MGAL_10B036827 (Transcription factor BTF3) in Mytilus galloprovincialis [A0A8B6DZY1]

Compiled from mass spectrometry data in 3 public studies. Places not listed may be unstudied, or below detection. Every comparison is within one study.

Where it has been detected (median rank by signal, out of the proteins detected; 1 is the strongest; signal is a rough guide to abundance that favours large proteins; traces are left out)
- oocytes  #720 of 2700 (1 study)
- hemocytes  #510 of 1100 (1 study)
- gill  #1100 of 3600 (1 study)